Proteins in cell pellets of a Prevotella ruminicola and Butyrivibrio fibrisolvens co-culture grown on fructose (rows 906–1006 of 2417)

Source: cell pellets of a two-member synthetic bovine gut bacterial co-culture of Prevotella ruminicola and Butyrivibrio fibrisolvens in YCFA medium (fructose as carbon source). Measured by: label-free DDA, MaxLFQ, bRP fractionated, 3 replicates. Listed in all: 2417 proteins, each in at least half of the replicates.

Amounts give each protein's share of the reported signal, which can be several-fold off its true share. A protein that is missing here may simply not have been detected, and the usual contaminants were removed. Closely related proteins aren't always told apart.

rank	gene or accession	protein name	matched species	abundance (ppm)	detected in
906	WP_013064568.1	porin family protein	Prevotella ruminicola	160	2/3
907	WP_013064162.1	alpha-amylase	Prevotella ruminicola	150	3/3
908	SHI13960.1	Protein of unknown function	Butyrivibrio fibrisolvens	150	2/3
909	SHH67518.1	endoglucanase	Butyrivibrio fibrisolvens	150	3/3
910	SHI47381.1	carbamoyl-phosphate synthase large subunit	Butyrivibrio fibrisolvens	150	3/3
911	SHI13938.1	Uncharacterized protein YxjI	Butyrivibrio fibrisolvens	150	3/3
912	SHH68137.1	DNA-binding transcriptional regulator, Lrp family	Butyrivibrio fibrisolvens	150	3/3
913	SHI20015.1	Cytidylate kinase	Butyrivibrio fibrisolvens	150	3/3
914	SHH43197.1	TIGR03943 family protein	Butyrivibrio fibrisolvens	150	3/3
915	WP_013065668.1	5-(carboxyamino)imidazole ribonucleotide mutase		150	3/3
916	SHI90054.1	UDP-N-acetylmuramoylalanyl-D-glutamate--2,6-diaminopimelate ligase	Butyrivibrio fibrisolvens	150	3/3
917	WP_013065560.1	leucine--tRNA ligase		150	3/3
918	SHH01657.1	Uncharacterized protein, UPF0371 family	Butyrivibrio fibrisolvens	150	3/3
919	SHH41264.1	DNA-binding response regulator, LytR/AlgR family	Butyrivibrio fibrisolvens	150	3/3
920	CS3B02G186000.1.cds1			150	3/3
921	WP_013063995.1	alpha-amylase	Prevotella ruminicola	150	3/3
922	SHI25540.1	glycine hydroxymethyltransferase	Butyrivibrio fibrisolvens	150	3/3
923	WP_013065615.1	hypothetical protein	Prevotella ruminicola	150	3/3
924	SHH55478.1	hypothetical protein SAMN02745229_00656	Butyrivibrio fibrisolvens	150	3/3
925	WP_041386313.1	hypothetical protein	Prevotella ruminicola	150	3/3
926	WP_013064693.1	TonB-dependent receptor	Prevotella ruminicola	150	3/3
927	SHI76470.1	Predicted oxidoreductase of the aldo/keto reductase family	Butyrivibrio fibrisolvens	150	3/3
928	WP_013063174.1	DUF5110 domain-containing protein	Prevotella ruminicola	150	3/3
929	SHI22842.1	3-isopropylmalate/(R)-2-methylmalate dehydratase small subunit	Butyrivibrio fibrisolvens	150	3/3
930	SHI62601.1	C_GCAxxG_C_C family probable redox protein	Butyrivibrio fibrisolvens	150	3/3
931	WP_013064600.1	transcription elongation factor GreA		150	3/3
932	SHH87880.1	purine-nucleoside phosphorylase	Butyrivibrio fibrisolvens	150	3/3
933	WP_013063335.1	RagB/SusD family nutrient uptake outer membrane protein	Prevotella ruminicola	150	3/3
934	WP_013064539.1	DUF4831 family protein	Prevotella ruminicola	150	3/3
935	SHH70846.1	ATP-dependent Clp protease ATP-binding subunit ClpX	Butyrivibrio fibrisolvens	150	3/3
936	SHI03499.1	HAD-superfamily phosphatase, subfamily IIIC/FkbH-like domain-containing protein	Butyrivibrio fibrisolvens	150	3/3
937	WP_013065220.1	glutamine--tRNA ligase/YqeY domain fusion protein		150	3/3
938	WP_013064532.1	ATP-binding protein		150	2/3
939	WP_143040156.1	FGGY-family carbohydrate kinase	Prevotella ruminicola	150	3/3
940	SHI55471.1	beta-galactosidase	Butyrivibrio fibrisolvens	150	3/3
941	SHI77902.1	F-type H+-transporting ATPase subunit beta	Butyrivibrio fibrisolvens	150	3/3
942	SHI23204.1	ATP phosphoribosyltransferase	Butyrivibrio fibrisolvens	150	3/3
943	WP_013064518.1	HU family DNA-binding protein		150	3/3
944	SHI59518.1	NusB antitermination factor	Butyrivibrio fibrisolvens	150	3/3
945	WP_013064119.1	alkaline phosphatase family protein	Prevotella ruminicola	150	3/3
946	SHI25521.1	Protein of unknown function	Butyrivibrio fibrisolvens	150	3/3
947	WP_041386050.1	glycosyl hydrolase	Prevotella ruminicola	150	3/3
948	SHH70451.1	L-ribulose-5-phosphate 4-epimerase	Butyrivibrio fibrisolvens	150	3/3
949	WP_033150052.1	Na(+)-translocating NADH-quinone reductase subunit A		140	3/3
950	WP_143040039.1	SusC/RagA family TonB-linked outer membrane protein	Prevotella ruminicola	140	3/3
951	WP_013062998.1	hypoxanthine phosphoribosyltransferase		140	3/3
952	SHH43070.1	NAD+ synthase	Butyrivibrio fibrisolvens	140	3/3
953	WP_013065467.1	S9 family peptidase	Prevotella ruminicola	140	3/3
954	SHI72038.1	Cys-tRNA(Pro)/Cys-tRNA(Cys) deacylase	Butyrivibrio fibrisolvens	140	2/3
955	SHI20000.1	Uncharacterized conserved protein, contains tandem ACT domains	Butyrivibrio fibrisolvens	140	3/3
956	SHH47309.1	spermidine/putrescine transport system ATP-binding protein	Butyrivibrio fibrisolvens	140	3/3
957	WP_013063255.1	glutamate synthase large subunit	Prevotella ruminicola	140	3/3
958	SHI18800.1	fibro-slime domain-containing protein/pilin isopeptide linkage domain-containing protein	Butyrivibrio fibrisolvens	140	3/3
959	SHI46249.1	glutamine synthetase	Butyrivibrio fibrisolvens	140	3/3
960	SHI72965.1	hypothetical protein SAMN02745229_03535	Butyrivibrio fibrisolvens	140	3/3
961	WP_013065337.1	TolC family protein		140	3/3
962	SHI18291.1	Acetyl esterase/lipase	Butyrivibrio fibrisolvens	140	3/3
963	SHI25440.1	N-acetyl-gamma-glutamyl-phosphate reductase	Butyrivibrio fibrisolvens	140	3/3
964	SHH85041.1	LacI family transcriptional regulator	Butyrivibrio fibrisolvens	140	3/3
965	WP_013064333.1	thiazole biosynthesis protein ThiJ	Prevotella ruminicola	140	3/3
966	WP_013063003.1	isoleucine--tRNA ligase	Prevotella ruminicola	140	3/3
967	SHI13019.1	capsular exopolysaccharide family	Butyrivibrio fibrisolvens	140	3/3
968	SHI56639.1	chromosome partitioning protein	Butyrivibrio fibrisolvens	140	3/3
969	WP_013065253.1	aminomethyl-transferring glycine dehydrogenase subunit GcvPA	Prevotella ruminicola	140	3/3
970	SHI27323.1	protein of unknown function	Butyrivibrio fibrisolvens	140	3/3
971	WP_013063082.1	DNA topoisomerase (ATP-hydrolyzing) subunit B		140	3/3
972	WP_013064940.1	inositol-3-phosphate synthase	Prevotella ruminicola	140	3/3
973	SHH82920.1	anthranilate synthase component 1	Butyrivibrio fibrisolvens	140	3/3
974	WP_013064277.1	YicC family protein		140	3/3
975	SHI51948.1	Hpr(Ser) kinase/phosphatase	Butyrivibrio fibrisolvens	140	3/3
976	SHI90369.1	serine/threonine protein kinase	Butyrivibrio fibrisolvens	140	3/3
977	WP_013063883.1	RagB/SusD family nutrient uptake outer membrane protein	Prevotella ruminicola	140	3/3
978	SHH53662.1	3-dehydroquinate dehydratase	Butyrivibrio fibrisolvens	140	3/3
979	SHI28051.1	peptide deformylase	Butyrivibrio fibrisolvens	140	2/3
980	WP_013064423.1	purine-nucleoside phosphorylase	Prevotella ruminicola	140	3/3
981	SHI20055.1	UDP-N-acetylmuramoyl-tripeptide--D-alanyl-D-alanine ligase	Butyrivibrio fibrisolvens	140	3/3
982	WP_013064580.1	ribonuclease R		140	3/3
983	SHH68760.1	L-aspartate 1-decarboxylase	Butyrivibrio fibrisolvens	140	3/3
984	WP_013063866.1	glycine--tRNA ligase		140	3/3
985	SHI43537.1	starch phosphorylase	Butyrivibrio fibrisolvens	140	3/3
986	WP_013064173.1	DUF4290 domain-containing protein		140	3/3
987	SHI13797.1	Methyltransferase domain-containing protein	Butyrivibrio fibrisolvens	140	3/3
988	WP_041385886.1	LruC domain-containing protein	Prevotella ruminicola	140	3/3
989	WP_013063038.1	O-acetylhomoserine aminocarboxypropyltransferase/cysteine synthase		140	3/3
990	SHH54537.1	hypothetical protein SAMN02745229_00632	Butyrivibrio fibrisolvens	140	3/3
991	SHI03862.1	undecaprenyl-phosphate 4-deoxy-4-formamido-L-arabinose transferase	Butyrivibrio fibrisolvens	140	3/3
992	WP_013064633.1	TraB/GumN family protein		140	3/3
993	WP_013063470.1	preprotein translocase subunit YajC	Prevotella ruminicola	140	3/3
994	SHI24442.1	S-adenosylmethionine:tRNA ribosyltransferase-isomerase	Butyrivibrio fibrisolvens	140	3/3
995	WP_013064961.1	SPFH/Band 7/PHB domain protein		140	3/3
996	SHJ01108.1	hypothetical protein SAMN02745229_03969	Butyrivibrio fibrisolvens	140	3/3
997	SHH46753.1	putative MFS transporter, AGZA family, xanthine/uracil permease	Butyrivibrio fibrisolvens	140	2/3
998	SHH02883.1	acetolactate synthase, large subunit	Butyrivibrio fibrisolvens	140	3/3
999	WP_041385870.1	glutathione peroxidase		130	3/3
1000	SHI23347.1	nicotinate-nucleotide adenylyltransferase	Butyrivibrio fibrisolvens	130	3/3
1001	WP_013064128.1	alpha-L-fucosidase	Prevotella ruminicola	130	3/3
1002	SHI15226.1	septum site-determining protein MinD	Butyrivibrio fibrisolvens	130	3/3
1003	WP_080517171.1	glucosamine-6-phosphate deaminase	Prevotella ruminicola	130	3/3
1004	WP_013065558.1	lysine--tRNA ligase	Prevotella ruminicola	130	3/3
1005	SHH68480.1	galactokinase	Butyrivibrio fibrisolvens	130	3/3
1006	SHH88132.1	ribose 5-phosphate isomerase B	Butyrivibrio fibrisolvens	130	3/3